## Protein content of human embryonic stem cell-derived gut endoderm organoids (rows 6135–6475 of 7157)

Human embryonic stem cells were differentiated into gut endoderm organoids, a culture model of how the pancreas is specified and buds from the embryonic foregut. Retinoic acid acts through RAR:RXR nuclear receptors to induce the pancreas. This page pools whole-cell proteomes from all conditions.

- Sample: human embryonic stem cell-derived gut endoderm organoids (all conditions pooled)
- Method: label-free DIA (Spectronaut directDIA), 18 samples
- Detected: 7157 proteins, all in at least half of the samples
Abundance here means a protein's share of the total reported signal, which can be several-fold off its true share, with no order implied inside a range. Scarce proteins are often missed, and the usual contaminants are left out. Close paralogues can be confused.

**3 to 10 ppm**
Gene	Name
ABHD10	Palmitoyl-protein thioesterase ABHD10, mitochondrial
ABRAXAS2	BRISC complex subunit Abraxas 2
ACSL1	Long-chain-fatty-acid--CoA ligase 1
ADD2	Beta-adducin
ADGRV1	Adhesion G-protein coupled receptor V1
ADNP2	Activity-dependent neuroprotector homeobox protein 2
AGGF1	Angiogenic factor with G patch and FHA domains 1
ALAS1	5-aminolevulinate synthase, non-specific, mitochondrial
ALDH1A3	Retinaldehyde dehydrogenase 3
AMACR	Alpha-methylacyl-CoA racemase
ANAPC13	Anaphase-promoting complex subunit 13
ANKRD40	Ankyrin repeat domain-containing protein 40
ANKRD49	Ankyrin repeat domain-containing protein 49
ARB2A	Cotranscriptional regulator ARB2A
ARHGAP10	Rho GTPase-activating protein 10
ARHGEF5	Isoform of Q12774, Rho guanine nucleotide exchange factor 5
ARID4B	AT-rich interactive domain-containing protein 4B
ARK2N	Protein ARK2N
ARMC10	Armadillo repeat-containing protein 10
AS3MT	Arsenite methyltransferase
ASAP2	Arf-GAP with SH3 domain, ANK repeat and PH domain-containing protein 2
ATG4B	Cysteine protease ATG4B
B4GALT1	Beta-1,4-galactosyltransferase 1
BAZ2B	Bromodomain adjacent to zinc finger domain protein 2B
BBC3	Bcl-2-binding component 3, isoforms 1/2
BBS1	BBSome complex member BBS1
BCS1L	Mitochondrial chaperone BCS1
BET1L	BET1-like protein
BICD1	Protein bicaudal D homolog 1
BLM	RecQ-like DNA helicase BLM
BMP7	Bone morphogenetic protein 7
BMPER	BMP-binding endothelial regulator protein
BORCS5	BLOC-1-related complex subunit 5
BRCA1	Breast cancer type 1 susceptibility protein
BRF1	Transcription factor IIIB 90 kDa subunit
BUD23	18S rRNA (guanine-N(7))-methyltransferase
C1GALT1C1	C1GALT1-specific chaperone 1
C1orf174	UPF0688 protein C1orf174
C1orf21	Uncharacterized protein C1orf21
C5orf24	UPF0461 protein C5orf24
C9orf40	Uncharacterized protein C9orf40
CADM3	Cell adhesion molecule 3
CAPN15	Calpain-15
CASP8AP2	CASP8-associated protein 2
CCDC177	Coiled-coil domain-containing protein 177
CCM2	Cerebral cavernous malformations 2 protein
CCNYL1	Cyclin-Y-like protein 1
CD55	Complement decay-accelerating factor
CDC45	Cell division control protein 45 homolog
CELSR2	Cadherin EGF LAG seven-pass G-type receptor 2
CENPB	Major centromere autoantigen B
CENPM	Isoform of Q9NSP4, Centromere protein M
CENPT	Centromere protein T
CEP41	Centrosomal protein of 41 kDa
CEP55	Centrosomal protein of 55 kDa
CERS2	Ceramide synthase 2
CFAP410	Cilia- and flagella-associated protein 410
CHTF8	Chromosome transmission fidelity protein 8 homolog
CLK4	Dual specificity protein kinase CLK4
CLPB	Mitochondrial disaggregase
CNNM3	Metal transporter CNNM3
COL19A1	Collagen alpha-1(XIX) chain
COX15	Heme A synthase COX15
CRB2	Protein crumbs homolog 2
CTIF	CBP80/20-dependent translation initiation factor
CUEDC2	CUE domain-containing protein 2
CYB5R4	Cytochrome b5 reductase 4
CYP4X1	Cytochrome P450 4X1
DDA1	DET1- and DDB1-associated protein 1
DENND11	DENN domain-containing protein 11
DENND5A	DENN domain-containing protein 5A
DFFB	DNA fragmentation factor subunit beta
DHRS13	Dehydrogenase/reductase SDR family member 13
DHX32	Putative pre-mRNA-splicing factor ATP-dependent RNA helicase DHX32
DHX40	Probable ATP-dependent RNA helicase DHX40
DIS3L	DIS3-like exonuclease 1
DMAC2	Distal membrane-arm assembly complex protein 2
DMAC2L	ATP synthase subunit s, mitochondrial
DMXL1	DmX-like protein 1
DNAJB4	Isoform of Q9UDY4, J domain-containing protein
DOLPP1	Dolichyldiphosphatase 1
DPAGT1	UDP-N-acetylglucosamine--dolichyl-phosphate N-acetylglucosaminephosphotransferase
DTD2	D-aminoacyl-tRNA deacylase 2
DVL3	Segment polarity protein dishevelled homolog DVL-3
DYNC2I2	Cytoplasmic dynein 2 intermediate chain 2
DYRK1A	Isoform of Q13627, Dual-specificity kinase
ECT2	Protein ECT2
EDEM3	ER degradation-enhancing alpha-mannosidase-like protein 3
EEF1AKMT4	EEF1A lysine methyltransferase 4
EHBP1	EH domain-binding protein 1
ENSG00000249319	ENSG00000249319 readthrough, RPOL4c domain-containing protein
ENTPD6	Ectonucleoside triphosphate diphosphohydrolase 6
EPHA2	Ephrin type-A receptor 2
EPSTI1	Epithelial-stromal interaction protein 1
ERCC1	DNA excision repair protein ERCC-1
ERCC8	DNA excision repair protein ERCC-8
ESPL1	Separin
ESRRA	Steroid hormone receptor ERR1
FADD	FAS-associated death domain protein
FADS3	Fatty acid desaturase 3
FAM111B	Serine protease FAM111B
FAM118A	Protein FAM118A
FANCB	Fanconi anemia group B protein
FARS2	Phenylalanine--tRNA ligase, mitochondrial
FBXO17	F-box only protein 17
FIGNL1	Fidgetin-like protein 1
FIS1	Mitochondrial fission 1 protein
FURIN	Furin
FYCO1	FYVE and coiled-coil domain-containing protein 1
FYN	Tyrosine-protein kinase Fyn
FZD3	Frizzled-3
GABARAPL2	Gamma-aminobutyric acid receptor-associated protein-like 2
GALNT4	Polypeptide N-acetylgalactosaminyltransferase 4
GARRE1	Granule associated Rac and RHOG effector protein 1
GDAP2	Ganglioside-induced differentiation-associated protein 2
GFPT2	Glutamine--fructose-6-phosphate aminotransferase [isomerizing] 2
GGNBP2	Gametogenetin-binding protein 2
GOLGA1	Golgin subfamily A member 1
GPATCH4	G patch domain-containing protein 4
GPR107	Protein GPR107
GPRIN1	G protein-regulated inducer of neurite outgrowth 1
GPX4	Phospholipid hydroperoxide glutathione peroxidase GPX4
GSDME	Gasdermin-E
HAAO	3-hydroxyanthranilate 3,4-dioxygenase
HECTD4	Isoform of Q9Y4D8, HECT domain-containing protein
HEPH	Hephaestin
HERC2	E3 ubiquitin-protein ligase HERC2
HID1	Protein HID1
IBTK	Inhibitor of Bruton tyrosine kinase
ICA1	Islet cell autoantigen 1
IFRD1	Interferon-related developmental regulator 1
IGF1R	Insulin-like growth factor 1 receptor
INPP5F	Phosphatidylinositide phosphatase SAC2
INTS14	Integrator complex subunit 14
INTS15	Integrator complex subunit 15
IPO13	Importin-13
ISCA1	Iron-sulfur cluster assembly 1 homolog, mitochondrial
KATNB1	Katanin p80 WD40 repeat-containing subunit B1
KCTD10	BTB/POZ domain-containing adapter for CUL3-mediated RhoA degradation protein 3
KDM6B	Lysine-specific demethylase 6B
KHNYN	Protein KHNYN
KIAA1143	Uncharacterized protein KIAA1143
KIAA1958	Uncharacterized protein KIAA1958
KLC3	Kinesin light chain 3
KLHDC2	Kelch domain-containing protein 2
KLHL12	Kelch-like protein 12
KMT2C	Histone-lysine N-methyltransferase 2C
KNL1	Outer kinetochore KNL1 complex subunit KNL1
LAD1	Ladinin-1
LAGE3	EKC/KEOPS complex subunit LAGE3
LARP6	La-related protein 6
LCMT2	tRNA wybutosine-synthesizing protein 4
LENG8	Leukocyte receptor cluster member 8
LIMCH1	LIM and calponin homology domains-containing protein 1
LIN54	Protein lin-54 homolog
LMF1	Lipase maturation factor 1
LOXL2	Lysyl oxidase homolog 2
LRIG2	Leucine-rich repeats and immunoglobulin-like domains protein 2
LRP6	Low-density lipoprotein receptor-related protein 6
LRRC14	Leucine-rich repeat-containing protein 14
MAP3K1	Mitogen-activated protein kinase kinase kinase 1
MAP3K20	Mitogen-activated protein kinase kinase kinase 20
MASTL	Serine/threonine-protein kinase greatwall
MBIP	MAP3K12-binding inhibitory protein 1
MBOAT2	Membrane-bound glycerophospholipid O-acyltransferase 2
MBTD1	MBT domain-containing protein 1
MCF2L	Guanine nucleotide exchange factor DBS
MCL1	Induced myeloid leukemia cell differentiation protein Mcl-1
MED13	Mediator of RNA polymerase II transcription subunit 13
MED21	Mediator of RNA polymerase II transcription subunit 21
METTL15	12S rRNA N(4)-cytidine methyltransferase METTL15
MFSD1	Lysosomal dipeptide transporter MFSD1
MGRN1	Isoform of O60291, RING-type domain-containing protein
MIF4GD	MIF4G domain-containing protein
MLLT3	Protein AF-9
MRM1	rRNA methyltransferase 1, mitochondrial
MRPL18	Large ribosomal subunit protein uL18m
MRPL23	Large ribosomal subunit protein uL23m
MRS2	Magnesium transporter MRS2 homolog, mitochondrial
MRTFB	Myocardin-related transcription factor B
MXRA7	Matrix-remodeling-associated protein 7
MYSM1	Deubiquitinase MYSM1
N4BP2	NEDD4-binding protein 2
N4BP3	NEDD4-binding protein 3
NAT9	Alpha/beta-tubulin-N-acetyltransferase 9
NCCRP1	F-box only protein 50
NDST1	Bifunctional heparan sulfate N-deacetylase/N-sulfotransferase 1
NEK1	Serine/threonine-protein kinase Nek1
NEK2	Serine/threonine-protein kinase Nek2
NFKBIL1	NF-kappa-B inhibitor-like protein 1
NKAPD1	Uncharacterized protein NKAPD1
NPAT	Protein NPAT
NT5C3A	Cytosolic 5'-nucleotidase 3A
NXT1	NTF2-related export protein 1
OGFOD2	2-oxoglutarate and iron-dependent oxygenase domain-containing protein 2
OGFOD3	2-oxoglutarate and iron-dependent oxygenase domain-containing protein 3
OLFML2A	Olfactomedin-like protein 2A
OPTN	Optineurin
OXR1	Oxidation resistance protein 1
P2RX4	P2X purinoceptor 4
PACS2	Phosphofurin acidic cluster sorting protein 2
PARVB	Beta-parvin
PAXIP1	PAX-interacting protein 1
PCLAF	PCNA-associated factor
PCSK9	Proprotein convertase subtilisin/kexin type 9
PDCD7	Programmed cell death protein 7
PDSS2	All trans-polyprenyl-diphosphate synthase PDSS2
PEX1	Peroxisomal ATPase PEX1
PEX16	Peroxisomal membrane protein PEX16
PHF12	PHD finger protein 12
PIK3C2B	Phosphatidylinositol 4-phosphate 3-kinase C2 domain-containing subunit beta
PIKFYVE	1-phosphatidylinositol 3-phosphate 5-kinase
PIMREG	Protein PIMREG
PLS1	Plastin-1
PNMA1	Paraneoplastic antigen Ma1
PNMA8A	Paraneoplastic antigen-like protein 8A
PNPLA2	Patatin-like phospholipase domain-containing protein 2
POLR1H	DNA-directed RNA polymerase I subunit RPA12
POLR3D	DNA-directed RNA polymerase III subunit RPC4
POMGNT1	Protein O-linked-mannose beta-1,2-N-acetylglucosaminyltransferase 1
POMT1	Protein O-mannosyl-transferase 1
POT1	Protection of telomeres protein 1
PPP2R3A	Serine/threonine-protein phosphatase 2A regulatory subunit B'' subunit alpha
PPP2R5A	Serine/threonine-protein phosphatase 2A 56 kDa regulatory subunit alpha isoform
PPP4R3B	Serine/threonine-protein phosphatase 4 regulatory subunit 3B
PRDM10	PR domain zinc finger protein 10
PRKCQ	Protein kinase C theta type
PRKRIP1	PRKR-interacting protein 1
PTER	N-acetyltaurine hydrolase
PTK2B	Protein-tyrosine kinase 2-beta
PTP4A2	Protein tyrosine phosphatase type IVA 2
PTPRD	Receptor-type tyrosine-protein phosphatase delta
PTPRU	Receptor-type tyrosine-protein phosphatase U
PUS3	tRNA pseudouridine(38/39) synthase
PUS7L	Pseudouridylate synthase PUS7L
PUSL1	tRNA pseudouridine synthase-like 1
PVR	Poliovirus receptor
RAB24	Ras-related protein Rab-24
RABEP2	Rab GTPase-binding effector protein 2
RASL12	Ras-like protein family member 12
RBBP9	Serine hydrolase RBBP9
RBL1	Retinoblastoma-like protein 1
RBSN	Rabenosyn-5
REEP2	Receptor expression-enhancing protein 2
RGL3	Ral guanine nucleotide dissociation stimulator-like 3
RGP1	RAB6A-GEF complex partner protein 2
RGS12	Regulator of G-protein signaling 12
RHBDF1	Inactive rhomboid protein 1
RIC1	Guanine nucleotide exchange factor subunit RIC1
RICTOR	Rapamycin-insensitive companion of mTOR
RNF167	E3 ubiquitin-protein ligase RNF167
RNF169	E3 ubiquitin-protein ligase RNF169
RPGRIP1L	Protein fantom
RPP40	Ribonuclease P protein subunit p40
RSAD1	Radical S-adenosyl methionine domain-containing protein 1, mitochondrial
RWDD3	RWD domain-containing protein 3
SACS	Sacsin
SCARF2	Scavenger receptor class F member 2
SDC2	Syndecan-2
SDHC	Succinate dehydrogenase cytochrome b560 subunit, mitochondrial
SEC14L1	SEC14-like protein 1
SEC61A2	Protein transport protein Sec61 subunit alpha isoform 2
SH3D19	Isoform of Q5HYK7, SH3 domain-containing protein 19
SHANK2	SH3 and multiple ankyrin repeat domains protein 2
SIK2	Serine/threonine-protein kinase SIK2
SIL1	Nucleotide exchange factor SIL1
SIPA1L3	Signal-induced proliferation-associated 1-like protein 3
SLAIN2	SLAIN motif-containing protein 2
SLBP	Histone RNA hairpin-binding protein
SLC25A17	Peroxisomal membrane protein PMP34
SLC27A2	Long-chain fatty acid transport protein 2
SLC7A5	Large neutral amino acids transporter small subunit 1
SLX4	Structure-specific endonuclease subunit SLX4
SMAD9	Mothers against decapentaplegic homolog 9
SMCR8	Guanine nucleotide exchange protein SMCR8
SMIM11	Small integral membrane protein 11
SMIM13	Small integral membrane protein 13
SNAPC2	snRNA-activating protein complex subunit 2
SNAPC4	snRNA-activating protein complex subunit 4
SNX21	Sorting nexin-21
SPAG5	Sperm-associated antigen 5
SPATA20	Spermatogenesis-associated protein 20
SPOP	Speckle-type POZ protein
ST3GAL1	CMP-N-acetylneuraminate-beta-galactosamide-alpha-2,3-sialyltransferase 1
STAMBP	STAM-binding protein
STIM2	Stromal interaction molecule 2
STK36	Serine/threonine-protein kinase 36
STXBP1	Syntaxin-binding protein 1
SUCO	SUN domain-containing ossification factor
TANGO6	Transport and Golgi organization protein 6 homolog
TBC1D16	TBC1 domain family member 16
TCEANC2	Transcription elongation factor A N-terminal and central domain-containing protein 2
TEFM	Transcription elongation factor, mitochondrial
TENM4	Teneurin-4
TENT4B	Terminal nucleotidyltransferase 4B
TEX30	Testis-expressed protein 30
TGFB1	Transforming growth factor beta-1 proprotein
TMEM106B	Transmembrane protein 106B
TNRC6B	Trinucleotide repeat-containing gene 6B protein
TOM1L1	TOM1-like protein 1
TRAF6	TNF receptor-associated factor 6
TRIM41	E3 ubiquitin-protein ligase TRIM41
TRIM6	Tripartite motif-containing protein 6
TRPC4	Short transient receptor potential channel 4
TRPC4AP	Short transient receptor potential channel 4-associated protein
TTC28	Tetratricopeptide repeat protein 28
TTC33	Tetratricopeptide repeat protein 33
TUT7	Terminal uridylyltransferase 7
TXNL4B	Thioredoxin-like protein 4B
UBE3D	E3 ubiquitin-protein ligase E3D
UPP1	Uridine phosphorylase 1
URB1	Nucleolar pre-ribosomal-associated protein 1
USP37	Ubiquitin carboxyl-terminal hydrolase 37
USP40	Ubiquitin carboxyl-terminal hydrolase 40
VAMP4	Vesicle-associated membrane protein 4
VANGL1	Vang-like protein 1
VPS13D	Intermembrane lipid transfer protein VPS13D
WDR13	WD repeat-containing protein 13
XYLT1	Xylosyltransferase 1
YIPF1	Protein YIPF1
ZBTB34	Zinc finger and BTB domain-containing protein 34
ZC2HC1A	Zinc finger C2HC domain-containing protein 1A
ZER1	Protein zer-1 homolog
ZFPM1	Zinc finger protein ZFPM1
ZFYVE26	Zinc finger FYVE domain-containing protein 26
ZKSCAN1	Zinc finger protein with KRAB and SCAN domains 1
ZNF136	Zinc finger protein 136
ZNF141	Zinc finger protein 141
ZNF189	Zinc finger protein 189
ZNF408	Zinc finger protein 408
ZNF419	Zinc finger protein 419
ZNF561	Zinc finger protein 561
ZNF607	Zinc finger protein 607
ZNF660	Zinc finger protein 660
ZNF667	Zinc finger protein 667
ZNF823	Zinc finger protein 823
ZNHIT3	Zinc finger HIT domain-containing protein 3
ZRSR2	U2 small nuclear ribonucleoprotein auxiliary factor 35 kDa subunit-related protein 2
ZSCAN21	Zinc finger and SCAN domain-containing protein 21
ZSCAN26	Zinc finger and SCAN domain-containing protein 26
ZZEF1	Zinc finger ZZ-type and EF-hand domain-containing protein 1